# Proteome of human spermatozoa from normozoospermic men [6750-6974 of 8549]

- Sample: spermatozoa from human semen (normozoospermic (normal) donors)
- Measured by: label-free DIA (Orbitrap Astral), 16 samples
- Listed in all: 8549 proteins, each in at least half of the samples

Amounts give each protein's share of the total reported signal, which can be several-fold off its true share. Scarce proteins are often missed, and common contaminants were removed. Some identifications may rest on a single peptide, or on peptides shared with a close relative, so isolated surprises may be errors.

{"gene": "GALNT4", "name": "Polypeptide N-acetylgalactosaminyltransferase 4", "share (ppm)": 5.4}
{"gene": "AGFG2", "name": "Arf-GAP domain and FG repeat-containing protein 2", "share (ppm)": 5.4}
{"gene": "GAS2L1", "name": "GAS2-like protein 1", "share (ppm)": 5.4}
{"gene": "MRPS25", "name": "Small ribosomal subunit protein mS25", "share (ppm)": 5.4}
{"gene": "DNASE1", "name": "Deoxyribonuclease-1", "share (ppm)": 5.4}
{"gene": "FUS", "name": "RNA-binding protein FUS", "share (ppm)": 5.4}
{"gene": "FKBP9", "name": "Peptidyl-prolyl cis-trans isomerase FKBP9", "share (ppm)": 5.4}
{"gene": "COMMD6", "name": "COMM domain-containing protein 6", "share (ppm)": 5.4}
{"gene": "PLD1", "name": "Phospholipase D1", "share (ppm)": 5.4}
{"gene": "FARS2", "name": "Phenylalanine--tRNA ligase, mitochondrial", "share (ppm)": 5.3}
{"gene": "MTREX", "name": "Exosome RNA helicase MTR4", "share (ppm)": 5.3}
{"gene": "UBL5", "name": "Ubiquitin-like protein 5", "share (ppm)": 5.3}
{"gene": "SRP19", "name": "Signal recognition particle 19 kDa protein", "share (ppm)": 5.3}
{"gene": "SPANXN5", "name": "Sperm protein associated with the nucleus on the X chromosome N5", "share (ppm)": 5.3}
{"gene": "THUMPD1", "name": "THUMP domain-containing protein 1", "share (ppm)": 5.3}
{"gene": "CKAP2", "name": "Cytoskeleton-associated protein 2", "share (ppm)": 5.3}
{"gene": "PLEKHF2", "name": "Pleckstrin homology domain-containing family F member 2", "share (ppm)": 5.3}
{"gene": "RNF216", "name": "E3 ubiquitin-protein ligase RNF216", "share (ppm)": 5.3}
{"gene": "STBD1", "name": "Starch-binding domain-containing protein 1", "share (ppm)": 5.3}
{"gene": "ITGAL", "name": "Integrin alpha-L", "share (ppm)": 5.3}
{"gene": "SERPINA4", "name": "Kallistatin", "share (ppm)": 5.3}
{"gene": "PLEKHB2", "name": "Pleckstrin homology domain-containing family B member 2", "share (ppm)": 5.3}
{"gene": "MRPL12", "name": "Large ribosomal subunit protein bL12m", "share (ppm)": 5.3}
{"gene": "NCALD", "name": "Neurocalcin-delta", "share (ppm)": 5.3}
{"gene": "NIPBL", "name": "Nipped-B-like protein", "share (ppm)": 5.3}
{"gene": "GPN2", "name": "GPN-loop GTPase 2", "share (ppm)": 5.3}
{"gene": "PRPF39", "name": "Pre-mRNA-processing factor 39", "share (ppm)": 5.3}
{"gene": "COMTD1", "name": "Catechol O-methyltransferase domain-containing protein 1", "share (ppm)": 5.3}
{"gene": "SPATS2L", "name": "SPATS2-like protein", "share (ppm)": 5.3}
{"gene": "LYAR", "name": "Cell growth-regulating nucleolar protein", "share (ppm)": 5.3}
{"gene": "SLC43A2", "name": "Large neutral amino acids transporter small subunit 4", "share (ppm)": 5.3}
{"gene": "SRR", "name": "Serine racemase", "share (ppm)": 5.3}
{"gene": "GDA", "name": "Guanine deaminase", "share (ppm)": 5.3}
{"gene": "FUZ", "name": "Protein fuzzy homolog", "share (ppm)": 5.3}
{"gene": "PNN", "name": "Pinin", "share (ppm)": 5.3}
{"gene": "LRRC24", "name": "Leucine-rich repeat-containing protein 24", "share (ppm)": 5.3}
{"gene": "CEP55", "name": "Centrosomal protein of 55 kDa", "share (ppm)": 5.3}
{"gene": "CHPF", "name": "Chondroitin sulfate synthase 2", "share (ppm)": 5.3}
{"gene": "FCGRT", "name": "IgG receptor FcRn large subunit p51", "share (ppm)": 5.2}
{"gene": "ADAM28", "name": "Disintegrin and metalloproteinase domain-containing protein 28", "share (ppm)": 5.2}
{"gene": "KIAA1671", "name": "Uncharacterized protein KIAA1671", "share (ppm)": 5.2}
{"gene": "TMEM186", "name": "Transmembrane protein 186", "share (ppm)": 5.2}
{"gene": "PKDREJ", "name": "Polycystin family receptor for egg jelly", "share (ppm)": 5.2}
{"gene": "TIMM8A", "name": "Mitochondrial import inner membrane translocase subunit Tim8 A", "share (ppm)": 5.2}
{"gene": "MCMBP", "name": "Mini-chromosome maintenance complex-binding protein", "share (ppm)": 5.2}
{"gene": "LYRM9", "name": "LYR motif-containing protein 9", "share (ppm)": 5.2}
{"gene": "CEP350", "name": "Centrosome-associated protein 350", "share (ppm)": 5.2}
{"gene": "IBTK", "name": "Inhibitor of Bruton tyrosine kinase", "share (ppm)": 5.2}
{"gene": "HIPK4", "name": "Homeodomain-interacting protein kinase 4", "share (ppm)": 5.2}
{"gene": "CASP1", "name": "Caspase-1", "share (ppm)": 5.2}
{"gene": "BCL2L11", "name": "Bcl-2-like protein 11", "share (ppm)": 5.2}
{"gene": "SERGEF", "name": "Secretion-regulating guanine nucleotide exchange factor", "share (ppm)": 5.2}
{"gene": "ABHD5", "name": "1-acylglycerol-3-phosphate O-acyltransferase ABHD5", "share (ppm)": 5.2}
{"gene": "GARIN1A", "name": "Golgi-associated RAB2 interactor protein 1A", "share (ppm)": 5.2}
{"gene": "POLL", "name": "DNA polymerase lambda", "share (ppm)": 5.2}
{"gene": "AKT1S1", "name": "Proline-rich AKT1 substrate 1", "share (ppm)": 5.2}
{"gene": "BAZ2B", "name": "Bromodomain adjacent to zinc finger domain protein 2B", "share (ppm)": 5.2}
{"gene": "GPAT2", "name": "Glycerol-3-phosphate acyltransferase 2, mitochondrial", "share (ppm)": 5.2}
{"gene": "ERC2", "name": "ERC protein 2", "share (ppm)": 5.2}
{"gene": "SLC7A8", "name": "Large neutral amino acids transporter small subunit 2", "share (ppm)": 5.2}
{"gene": "BLOC1S1", "name": "Biogenesis of lysosome-related organelles complex 1 subunit 1", "share (ppm)": 5.2}
{"gene": "CCDC74A", "name": "Coiled-coil domain-containing protein 74A", "share (ppm)": 5.2}
{"gene": "DDX24", "name": "ATP-dependent RNA helicase DDX24", "share (ppm)": 5.2}
{"gene": "KIF13A", "name": "Kinesin-like protein KIF13A", "share (ppm)": 5.2}
{"gene": "TRIO", "name": "Triple functional domain protein", "share (ppm)": 5.2}
{"gene": "RB1CC1", "name": "RB1-inducible coiled-coil protein 1", "share (ppm)": 5.2}
{"gene": "A2M", "name": "Alpha-2-macroglobulin", "share (ppm)": 5.2}
{"gene": "CD200", "name": "OX-2 membrane glycoprotein", "share (ppm)": 5.2}
{"gene": "GNB4", "name": "Guanine nucleotide-binding protein subunit beta-4", "share (ppm)": 5.2}
{"gene": "CACNG6", "name": "Voltage-dependent calcium channel gamma-6 subunit", "share (ppm)": 5.2}
{"gene": "ANKRD22", "name": "Ankyrin repeat domain-containing protein 22", "share (ppm)": 5.2}
{"gene": "EIF2AK3", "name": "Eukaryotic translation initiation factor 2-alpha kinase 3", "share (ppm)": 5.2}
{"gene": "CA6", "name": "Carbonic anhydrase 6", "share (ppm)": 5.2}
{"gene": "LRATD2", "name": "Protein LRATD2", "share (ppm)": 5.2}
{"gene": "SLC41A1", "name": "Solute carrier family 41 member 1", "share (ppm)": 5.2}
{"gene": "SNAP47", "name": "Synaptosomal-associated protein 47", "share (ppm)": 5.2}
{"gene": "FMR1", "name": "Fragile X messenger ribonucleoprotein 1", "share (ppm)": 5.2}
{"gene": "LIMK2", "name": "LIM domain kinase 2", "share (ppm)": 5.2}
{"gene": "MBD1", "name": "Methyl-CpG-binding domain protein 1", "share (ppm)": 5.2}
{"gene": "CEACAM8", "name": "Cell adhesion molecule CEACAM8", "share (ppm)": 5.2}
{"gene": "SLC15A3", "name": "Solute carrier family 15 member 3", "share (ppm)": 5.1}
{"gene": "LRRC63", "name": "Leucine-rich repeat-containing protein 63", "share (ppm)": 5.1}
{"gene": "SCYL3", "name": "Protein-associating with the carboxyl-terminal domain of ezrin", "share (ppm)": 5.1}
{"gene": "USP28", "name": "Ubiquitin carboxyl-terminal hydrolase 28", "share (ppm)": 5.1}
{"gene": "DST", "name": "Dystonin", "share (ppm)": 5.1}
{"gene": "PIGQ", "name": "Phosphatidylinositol N-acetylglucosaminyltransferase subunit Q", "share (ppm)": 5.1}
{"gene": "FADS1", "name": "Acyl-CoA (8-3)-desaturase", "share (ppm)": 5.1}
{"gene": "TCN2", "name": "Transcobalamin-2", "share (ppm)": 5.1}
{"gene": "TGFB1", "name": "Transforming growth factor beta-1 proprotein", "share (ppm)": 5.1}
{"gene": "PDS5B", "name": "Sister chromatid cohesion protein PDS5 homolog B", "share (ppm)": 5.1}
{"gene": "NOMO1", "name": "BOS complex subunit NOMO1", "share (ppm)": 5.1}
{"gene": "SLC6A14", "name": "Sodium- and chloride-dependent neutral and basic amino acid transporter B(0+)", "share (ppm)": 5.1}
{"gene": "CCDC88A", "name": "Girdin", "share (ppm)": 5.1}
{"gene": "WASHC2A", "name": "WASH complex subunit 2A", "share (ppm)": 5.1}
{"gene": "WDR3", "name": "WD repeat-containing protein 3", "share (ppm)": 5.1}
{"gene": "SYNE2", "name": "Nesprin-2", "share (ppm)": 5.1}
{"gene": "MRPS21", "name": "Small ribosomal subunit protein bS21m", "share (ppm)": 5.1}
{"gene": "APOA2", "name": "Apolipoprotein A-II", "share (ppm)": 5.1}
{"gene": "RBKS", "name": "Ribokinase", "share (ppm)": 5.1}
{"gene": "PEX2", "name": "Peroxisome biogenesis factor 2", "share (ppm)": 5.1}
{"gene": "MIS18A", "name": "Protein Mis18-alpha", "share (ppm)": 5.1}
{"gene": "HYCC1", "name": "Hyccin", "share (ppm)": 5.1}
{"gene": "MRPS6", "name": "Small ribosomal subunit protein bS6m", "share (ppm)": 5.1}
{"gene": "GRB10", "name": "Growth factor receptor-bound protein 10", "share (ppm)": 5.1}
{"gene": "JMJD6", "name": "Bifunctional arginine demethylase and lysyl-hydroxylase JMJD6", "share (ppm)": 5.1}
{"gene": "PLEKHO2", "name": "Pleckstrin homology domain-containing family O member 2", "share (ppm)": 5.1}
{"gene": "ST14", "name": "Suppressor of tumorigenicity 14 protein", "share (ppm)": 5.1}
{"gene": "TRIP10", "name": "Cdc42-interacting protein 4", "share (ppm)": 5.1}
{"gene": "ATP13A4", "name": "Probable cation-transporting ATPase 13A4", "share (ppm)": 5}
{"gene": "QPRT", "name": "Nicotinate-nucleotide pyrophosphorylase [carboxylating]", "share (ppm)": 5}
{"gene": "ITPRIP", "name": "Inositol 1,4,5-trisphosphate receptor-interacting protein", "share (ppm)": 5}
{"gene": "NLRC4", "name": "NLR family CARD domain-containing protein 4", "share (ppm)": 5}
{"gene": "ENTPD4", "name": "Ectonucleoside triphosphate diphosphohydrolase 4", "share (ppm)": 5}
{"gene": "TMPPE", "name": "Transmembrane protein with metallophosphoesterase domain", "share (ppm)": 5}
{"gene": "KCP", "name": "Kielin/chordin-like protein", "share (ppm)": 5}
{"gene": "MAP1B", "name": "Microtubule-associated protein 1B", "share (ppm)": 5}
{"gene": "WWC2", "name": "Protein WWC2", "share (ppm)": 5}
{"gene": "PLXDC2", "name": "Plexin domain-containing protein 2", "share (ppm)": 5}
{"gene": "SLC7A6OS", "name": "Probable RNA polymerase II nuclear localization protein SLC7A6OS", "share (ppm)": 5}
{"gene": "MRPS10", "name": "Small ribosomal subunit protein uS10m", "share (ppm)": 5}
{"gene": "DEFB131B/DEFB131A", "name": "Beta-defensin 131B", "share (ppm)": 5}
{"gene": "ICAM3", "name": "Intercellular adhesion molecule 3", "share (ppm)": 5}
{"gene": "NCF4", "name": "Neutrophil cytosol factor 4", "share (ppm)": 5}
{"gene": "CXCL14", "name": "C-X-C motif chemokine 14", "share (ppm)": 5}
{"gene": "TRAF7", "name": "E3 ubiquitin-protein ligase TRAF7", "share (ppm)": 5}
{"gene": "C5orf63", "name": "Glutaredoxin-like protein C5orf63", "share (ppm)": 5}
{"gene": "CD320", "name": "CD320 antigen", "share (ppm)": 5}
{"gene": "APOH", "name": "Beta-2-glycoprotein 1", "share (ppm)": 5}
{"gene": "ARSD", "name": "Arylsulfatase D", "share (ppm)": 5}
{"gene": "ABHD17C", "name": "Alpha/beta hydrolase domain-containing protein 17C", "share (ppm)": 5}
{"gene": "SART1", "name": "U4/U6.U5 tri-snRNP-associated protein 1", "share (ppm)": 5}
{"gene": "MRPL39", "name": "Large ribosomal subunit protein mL39", "share (ppm)": 5}
{"gene": "GATC", "name": "Glutamyl-tRNA(Gln) amidotransferase subunit C, mitochondrial", "share (ppm)": 5}
{"gene": "PNMA6F", "name": "Paraneoplastic antigen Ma6F", "share (ppm)": 5}
{"gene": "PCNX1", "name": "Pecanex-like protein 1", "share (ppm)": 5}
{"gene": "CXorf51A/CXorf51B", "name": "Uncharacterized protein CXorf51A", "share (ppm)": 5}
{"gene": "DNAAF3", "name": "Dynein axonemal assembly factor 3", "share (ppm)": 5}
{"gene": "DNAJC16", "name": "DnaJ homolog subfamily C member 16", "share (ppm)": 5}
{"gene": "CPSF6", "name": "Cleavage and polyadenylation specificity factor subunit 6", "share (ppm)": 5}
{"gene": "SLC6A11", "name": "Sodium- and chloride-dependent GABA transporter 3", "share (ppm)": 5}
{"gene": "WDR59", "name": "GATOR2 complex protein WDR59", "share (ppm)": 5}
{"gene": "CCDC186", "name": "Coiled-coil domain-containing protein 186", "share (ppm)": 4.9}
{"gene": "RIOX1", "name": "Ribosomal oxygenase 1", "share (ppm)": 4.9}
{"gene": "NDUFA1", "name": "NADH dehydrogenase [ubiquinone] 1 alpha subcomplex subunit 1", "share (ppm)": 4.9}
{"gene": "LGALS7", "name": "Galectin-7", "share (ppm)": 4.9}
{"gene": "NUFIP2", "name": "FMR1-interacting protein NUFIP2", "share (ppm)": 4.9}
{"gene": "SLC30A6", "name": "Zinc transporter 6", "share (ppm)": 4.9}
{"gene": "SLCO3A1", "name": "Solute carrier organic anion transporter family member 3A1", "share (ppm)": 4.9}
{"gene": "PLPP2", "name": "Phospholipid phosphatase 2", "share (ppm)": 4.9}
{"gene": "QSOX2", "name": "Sulfhydryl oxidase 2", "share (ppm)": 4.9}
{"gene": "TIFA", "name": "TRAF-interacting protein with FHA domain-containing protein A", "share (ppm)": 4.9}
{"gene": "C16orf89", "name": "UPF0764 protein C16orf89", "share (ppm)": 4.9}
{"gene": "CCNDBP1", "name": "Cyclin-D1-binding protein 1", "share (ppm)": 4.9}
{"gene": "STX16", "name": "Syntaxin-16", "share (ppm)": 4.9}
{"gene": "FBXW11", "name": "F-box/WD repeat-containing protein 11", "share (ppm)": 4.9}
{"gene": "MAP4K2", "name": "Mitogen-activated protein kinase kinase kinase kinase 2", "share (ppm)": 4.9}
{"gene": "SERINC5", "name": "Serine incorporator 5", "share (ppm)": 4.9}
{"gene": "HPGD", "name": "15-hydroxyprostaglandin dehydrogenase [NAD(+)]", "share (ppm)": 4.9}
{"gene": "RSPH10B", "name": "Radial spoke head 10 homolog B", "share (ppm)": 4.9}
{"gene": "TRMU", "name": "Mitochondrial tRNA-specific 2-thiouridylase 1", "share (ppm)": 4.9}
{"gene": "CTDSP2", "name": "Carboxy-terminal domain RNA polymerase II polypeptide A small phosphatase 2", "share (ppm)": 4.9}
{"gene": "CCHCR1", "name": "Coiled-coil alpha-helical rod protein 1", "share (ppm)": 4.9}
{"gene": "PRPF4", "name": "U4/U6 small nuclear ribonucleoprotein Prp4", "share (ppm)": 4.9}
{"gene": "MANBAL", "name": "Protein MANBAL", "share (ppm)": 4.9}
{"gene": "HAT1", "name": "Histone acetyltransferase type B catalytic subunit", "share (ppm)": 4.9}
{"gene": "FKBP7", "name": "Peptidyl-prolyl cis-trans isomerase FKBP7", "share (ppm)": 4.9}
{"gene": "TCERG1", "name": "Transcription elongation regulator 1", "share (ppm)": 4.9}
{"gene": "TRIM3", "name": "Tripartite motif-containing protein 3", "share (ppm)": 4.9}
{"gene": "PRPF38A", "name": "Pre-mRNA-splicing factor 38A", "share (ppm)": 4.9}
{"gene": "CHTF18", "name": "Chromosome transmission fidelity protein 18 homolog", "share (ppm)": 4.9}
{"gene": "SRSF5", "name": "Serine/arginine-rich splicing factor 5", "share (ppm)": 4.9}
{"gene": "CCDC15", "name": "Coiled-coil domain-containing protein 15", "share (ppm)": 4.9}
{"gene": "CCDC192", "name": "Coiled-coil domain-containing protein 192", "share (ppm)": 4.9}
{"gene": "GNG4", "name": "Guanine nucleotide-binding protein G(I)/G(S)/G(O) subunit gamma-4", "share (ppm)": 4.8}
{"gene": "TJAP1", "name": "Tight junction-associated protein 1", "share (ppm)": 4.8}
{"gene": "GBP2", "name": "Guanylate-binding protein 2", "share (ppm)": 4.8}
{"gene": "NAPSA", "name": "Napsin-A", "share (ppm)": 4.8}
{"gene": "NFIX", "name": "Nuclear factor 1 X-type", "share (ppm)": 4.8}
{"gene": "PUM2", "name": "Pumilio homolog 2", "share (ppm)": 4.8}
{"gene": "FBXO39", "name": "F-box only protein 39", "share (ppm)": 4.8}
{"gene": "SIPA1", "name": "Signal-induced proliferation-associated protein 1", "share (ppm)": 4.8}
{"gene": "FHIP2B", "name": "FHF complex subunit HOOK-interacting protein 2B", "share (ppm)": 4.8}
{"gene": "CCSAP", "name": "Centriole, cilia and spindle-associated protein", "share (ppm)": 4.8}
{"gene": "GRID2", "name": "Glutamate receptor ionotropic, delta-2", "share (ppm)": 4.8}
{"gene": "SUFU", "name": "Suppressor of fused homolog", "share (ppm)": 4.8}
{"gene": "COL6A2", "name": "Collagen alpha-2(VI) chain", "share (ppm)": 4.8}
{"gene": "PRADC1", "name": "Protease-associated domain-containing protein 1", "share (ppm)": 4.8}
{"gene": "COBL", "name": "Protein cordon-bleu", "share (ppm)": 4.8}
{"gene": "LRRC69", "name": "Leucine-rich repeat-containing protein 69", "share (ppm)": 4.8}
{"gene": "SBSPON", "name": "Somatomedin-B and thrombospondin type-1 domain-containing protein", "share (ppm)": 4.8}
{"gene": "TYW5", "name": "tRNA wybutosine-synthesizing protein 5", "share (ppm)": 4.8}
{"gene": "ITGAV", "name": "Integrin alpha-V", "share (ppm)": 4.8}
{"gene": "HMGA1", "name": "High mobility group protein HMG-I/HMG-Y", "share (ppm)": 4.8}
{"gene": "MYO3B", "name": "Myosin-IIIb", "share (ppm)": 4.8}
{"gene": "FBXW8", "name": "F-box/WD repeat-containing protein 8", "share (ppm)": 4.8}
{"gene": "SPTLC2", "name": "Serine palmitoyltransferase 2", "share (ppm)": 4.8}
{"gene": "MAP4K3", "name": "Mitogen-activated protein kinase kinase kinase kinase 3", "share (ppm)": 4.8}
{"gene": "JOSD1", "name": "Josephin-1", "share (ppm)": 4.8}
{"gene": "KIF16B", "name": "Kinesin-like protein KIF16B", "share (ppm)": 4.8}
{"gene": "TRIM26", "name": "Tripartite motif-containing protein 26", "share (ppm)": 4.8}
{"gene": "DYRK3", "name": "Dual specificity tyrosine-phosphorylation-regulated kinase 3", "share (ppm)": 4.8}
{"gene": "GTPBP4", "name": "GTP-binding protein 4", "share (ppm)": 4.8}
{"gene": "SLC7A4", "name": "Cationic amino acid transporter 4", "share (ppm)": 4.8}
{"gene": "MRPL58", "name": "Large ribosomal subunit protein mL62", "share (ppm)": 4.8}
{"gene": "XRCC4", "name": "DNA repair protein XRCC4", "share (ppm)": 4.8}
{"gene": "RCCD1", "name": "RCC1 domain-containing protein 1", "share (ppm)": 4.8}
{"gene": "ITSN1", "name": "Intersectin-1", "share (ppm)": 4.8}
{"gene": "GPCPD1", "name": "Glycerophosphocholine phosphodiesterase GPCPD1", "share (ppm)": 4.8}
{"gene": "GOLGA4", "name": "Golgin subfamily A member 4", "share (ppm)": 4.8}
{"gene": "ARRB2", "name": "Beta-arrestin-2", "share (ppm)": 4.8}
{"gene": "GTF3C5", "name": "General transcription factor 3C polypeptide 5", "share (ppm)": 4.8}
{"gene": "SRA1", "name": "Steroid receptor RNA activator 1", "share (ppm)": 4.8}
{"gene": "CDK3", "name": "Cyclin-dependent kinase 3", "share (ppm)": 4.7}
{"gene": "SSU72", "name": "RNA polymerase II subunit A C-terminal domain phosphatase SSU72", "share (ppm)": 4.7}
{"gene": "IVL", "name": "Involucrin", "share (ppm)": 4.7}
{"gene": "GCNT1", "name": "Beta-1,3-galactosyl-O-glycosyl-glycoprotein beta-1,6-N-acetylglucosaminyltransferase", "share (ppm)": 4.7}
{"gene": "MRPL28", "name": "Large ribosomal subunit protein bL28m", "share (ppm)": 4.7}
{"gene": "VASH1", "name": "Tubulinyl-Tyr carboxypeptidase 1", "share (ppm)": 4.7}
{"gene": "CCNH", "name": "Cyclin-H", "share (ppm)": 4.7}
{"gene": "OXA1L", "name": "Mitochondrial inner membrane protein OXA1L", "share (ppm)": 4.7}
{"gene": "H1-0", "name": "Histone H1.0", "share (ppm)": 4.7}
{"gene": "IL1R1", "name": "Interleukin-1 receptor type 1", "share (ppm)": 4.7}
{"gene": "B4GALT7", "name": "Beta-1,4-galactosyltransferase 7", "share (ppm)": 4.7}
{"gene": "PROSER2", "name": "Proline and serine-rich protein 2", "share (ppm)": 4.7}
{"gene": "LAS1L", "name": "Ribosomal biogenesis protein LAS1L", "share (ppm)": 4.7}